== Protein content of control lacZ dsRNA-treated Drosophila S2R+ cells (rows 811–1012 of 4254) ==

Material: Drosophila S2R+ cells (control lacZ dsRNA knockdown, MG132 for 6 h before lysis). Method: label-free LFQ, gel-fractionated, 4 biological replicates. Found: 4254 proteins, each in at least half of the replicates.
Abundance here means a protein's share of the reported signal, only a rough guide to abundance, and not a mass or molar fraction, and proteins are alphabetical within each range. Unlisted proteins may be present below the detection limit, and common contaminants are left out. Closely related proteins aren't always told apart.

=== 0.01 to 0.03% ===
symbol	name
A4UZI0	Kinesin heavy chain 73, isoform C
Acat2	Acetyl-CoA acetyltransferase 2
Acsl	Acyl-CoA synthetase long-chain, isoform J
AIMP2	Probable aminoacyl tRNA synthase complex-interacting multifunctional protein 2
alph	Alphabet, isoform A
alpha-Est7	Carboxylic ester hydrolase
alpha-PheRS	Phenylalanine--tRNA ligase alpha subunit
alphaSnap	Alpha-soluble NSF attachment protein
Amun	Amun, isoform A
AnxB11	Annexin B11
Arp2	Actin-related protein 2
Arpc2	Actin-related protein 2/3 complex subunit 2
Arpc4	Actin-related protein 2/3 complex subunit 4
Atg2	Autophagy-related 2, isoform A
atl	Atlastin
ATPsyngamma	ATP synthase subunit gamma, mitochondrial
ATPsynO	ATP synthase subunit O, mitochondrial
aux	Auxilin, isoform C
bai	Transmembrane emp24 domain-containing protein bai
Bap55	Brahma associated protein 55kD
bl	Heterogeneous nuclear ribonucleoprotein K, isoform A
boca	LDLR chaperone boca
bsk	Stress-activated protein kinase JNK
CalpB	Calpain-B
Cam	Calmodulin
Cap	Structural maintenance of chromosomes protein
Cbp80	Nuclear cap-binding protein subunit 1
Ccs	Superoxide dismutase
Cdc5	Cell division cycle 5 ortholog, isoform A
Ced-12	Ced-12
CG10038	FAM172 family protein homolog CG10038
CG10417	Probable protein phosphatase CG10417
CG10616	Protein odr-4 homolog
CG12279	Sulfurtransferase
CG1532	CG1532, isoform A
CG1910	CG1910, isoform A
CG2065	CG2065, isoform A
CG2200	Probable alpha-aspartyl dipeptidase
CG2493	CG2493, isoform A
CG2747	CG2747, isoform D
CG2909	ADP-ribosylarginine hydrolase CG2909
CG2990-RB	CG2990, isoform B
CG3077	CG3077, isoform B
CG31098	CHK kinase-like domain-containing protein
CG33158	Ribosome assembly protein 1
CG5028-RC	CG5028, isoform A
CG5168	CG5168, isoform A
CG5482	CG5482, isoform A
CG5641	Interleukin enhancer-binding factor 2 homolog
CG6439	CG6439, isoform A
CG8839	CG8839, isoform A
CG9281	CG9281, isoform B
CG9331	CG9331, isoform B
cin	Molybdenum cofactor synthesis protein cinnamon
Cisd	CDGSH iron-sulfur domain protein
cl	Clot protein
Cmtr1	Cap-specific mRNA (nucleoside-2'-O-)-methyltransferase 1
Cortactin	Cortactin, isoform A
Cpsf160	Cleavage and polyadenylation specificity factor subunit 1
CSN4	COP9 signalosome complex subunit 4
Cul2	Cullin 2, isoform A
Cul4	Cullin 4, isoform A
Cyp6d4	Probable cytochrome P450 6d4
DCTN2-p50	Dynactin subunit 2
Desat1	Desaturase 1, isoform A
Dhpr	Dihydropteridine reductase
Dmel\CG11151	GEO07753p1
Dmel\CG12321	Proteasome assembly chaperone 2
Dmel\CG12567	LD01937p
Dmel\CG4554	Uncharacterized protein
Dmel\CG8507	LD29322p
Dmel\CG8545	LD11307p
Dmel\CG9330	ATP-binding cassette sub-family F member 3
Dmel\CG9752	Queuosine 5'-phosphate N-glycosylase/hydrolase
Dmel\CG9953	Serine protease K12H4.7
DnaJ-1	DnaJ protein homolog 1
dod	Putative peptidyl-prolyl cis-trans isomerase dodo
Dref	DNA replication-related element factor, isoform A
Dscam1	Cell adhesion molecule Dscam1
dUTPase	Deoxyuridine 5'-triphosphate nucleotidohydrolase
eEF1alpha2	Elongation factor 1-alpha 2
Egm	Complex I assembly factor Egm, mitochondrial
eIF3g1	Eukaryotic translation initiation factor 3 subunit G-1
Elp5	Elongator complex protein 5
Etf-QO	Electron transfer flavoprotein-ubiquinone oxidoreductase, mitochondrial
Fkbp39	39 kDa FK506-binding nuclear protein
flfl	Serine/threonine-protein phosphatase 4 regulatory subunit 3
fliI	Protein flightless-1
Flo1	Flotillin-1
Fnta	Farnesyl transferase alpha, isoform A
GCC185	FI04457p
Gip	Putative hydroxypyruvate isomerase
Girdin	Girdin, isoform B
glo	AT27789p
glu	Structural maintenance of chromosomes protein
GM130	Golgi matrix protein 130 kD ortholog
Gpo-1	Glycerol-3-phosphate dehydrogenase
gry	Gryzun
GstT2	Glutathione S transferase T2
Heatr1	HEAT repeat-containing protein 1 homolog
Hel89B	Helicase 89B, isoform B
Hrd3	HMG-coA reductase degradation 3, isoform A
hrg	Poly(A) polymerase
janA	Sex-regulated protein janus-A
Kap-alpha3	Importin subunit alpha
Kdm5	Lysine-specific demethylase 5
Kdsr	3-dehydrosphinganine reductase
Kr-h2	Krueppel homolog 2
l(1)G0020	RNA cytidine acetyltransferase
l(1)G0196	Inositol hexakisphosphate and diphosphoinositol-pentakisphosphate kinase
l(1)G0334	Pyruvate dehydrogenase E1 component subunit alpha
l(2)gd1	Coiled-coil and C2 domain-containing protein 1-like
lds	Transcription termination factor 2
ligatin	Eukaryotic translation initiation factor 2D
lincRNA.1023	FI02109p
MED14	Mediator of RNA polymerase II transcription subunit 14
Mipep	Peptidase M3A/M3B catalytic domain-containing protein
mle	Dosage compensation regulator mle
mop	Myopic
mst	Protein misato
nes	Lysophospholipid acyltransferase 5
Nmdmc	Bifunctional methylenetetrahydrofolate dehydrogenase/cyclohydrolase, mitochondrial
nop5	Nucleolar protein 58
Nop56	Nucleolar protein 56
nrv1	Sodium/potassium-transporting ATPase subunit beta-1
NUCB1	Nucleobindin 1
nudC	Nuclear migration protein nudC
Nup153	Nuclear pore complex protein Nup153
Nup93-1	Nuclear pore complex protein Nup93-1
obe	Obelus
osa	Trithorax group protein osa
Ote	Otefin
Pax	Paxillin, isoform B
pds5	Pds5, isoform A
PEK	Eukaryotic translation initiation factor 2-alpha kinase
Pgls	Probable 6-phosphogluconolactonase
Phb2	Prohibitin
Phgdh	GH03305p
PI31	Proteasome inhibitor PI31 subunit
Pi3K68D	LD28067p
Pngl	Peptide-N(4)-(N-acetyl-beta-glucosaminyl)asparagine amidase
PolD1	DNA polymerase delta catalytic subunit
polo	Serine/threonine-protein kinase polo
Polr2A	DNA-directed RNA polymerase II subunit RPB1
Polr2B	DNA-directed RNA polymerase II subunit RPB2
Ppt1	Palmitoyl-protein thioesterase 1
psidin	Phagocyte signaling-impaired protein
r-l	Uridine 5'-monophosphate synthase
Rab6	Ras-related protein Rab6
Rab7	Ras-related protein Rab7
Rbp1	RNA-binding protein 1
Ref1	LD24793p
RfC3	Replication factor C subunit 3
RhoGAP18B	Rho GTPase activating protein at 18B, isoform C
RhoGAP92B	Rho GTPase-activating protein 92B
RhoGEF2	Rho guanine nucleotide exchange factor 2, isoform G
rngo	AT13091p
rod	Rough deal
Roe1	GrpE protein homolog, mitochondrial
RpL26	GEO07453p1
RpL32	Large ribosomal subunit protein eL32
Rpn13	Proteasomal ubiquitin receptor ADRM1 homolog
RpS12	Small ribosomal subunit protein eS12
RpS25	Small ribosomal subunit protein eS25
RpS27	40S ribosomal protein S27
RpS29	Small ribosomal subunit protein uS14
Sccpdh2	RH49330p
Scot	Succinyl-CoA:3-ketoacid-coenzyme A transferase, mitochondrial
ScpX	Sterol carrier protein 2
Sec16	Sec16 ortholog, isoform E
Sec61alpha	DSec61alpha
SF2	LD40489p
Sil1	Nucleotide exchange factor Sil1
slgA	Proline dehydrogenase 1, mitochondrial
SMC1	Structural maintenance of chromosomes protein
Snx6	Sorting nexin
spel1	DNA mismatch repair protein spellchecker 1
Spp	SD07518p
Srp68	Signal recognition particle subunit SRP68
Ssadh	Succinate-semialdehyde dehydrogenase
Ssb-c31a	RNA polymerase II transcriptional coactivator
Ssrp	FACT complex subunit Ssrp1
stai	RH02809p
Stat92E	Signal transducer and transcription activator
swm	Zinc finger protein swm
Tbca	Tubulin-specific chaperone A
Trx2	Thioredoxin-2
Ts	Thymidylate synthase
TTLL12	LD38689p
U2af50	Splicing factor U2AF 50 kDa subunit
Uba5	Ubiquitin-like modifier-activating enzyme 5
Ugp	UTP--glucose-1-phosphate uridylyltransferase
und	Methionine aminopeptidase 2
Unr	RNA-binding protein Unr
VhaAC45	V-type proton ATPase subunit S1
vib	MIP08680p
vig	LD07162p
Vps26	Vacuolar protein sorting-associated protein 26
Vps28	Vacuolar protein sorting-associated protein 28 homolog
Vps60	Charged multivesicular body protein 5
woc	Without children, isoform D
Ykt6	LD34211p